# TTC29 Tetratricopeptide repeat protein 29, Trypanosoma brucei [Q57ZB2]

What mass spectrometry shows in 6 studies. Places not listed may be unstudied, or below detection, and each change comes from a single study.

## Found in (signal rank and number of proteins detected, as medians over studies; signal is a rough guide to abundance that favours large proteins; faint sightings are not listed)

• bloodstream-form parasites (Trypanosoma brucei brucei with Mus musculus)	no. 880 of 5300 (1 study)
• bloodstream form	no. 1600 of 3900 (1 study)
• cultured cells	no. 2400 of 3700 (4 studies, 2200 to 2500)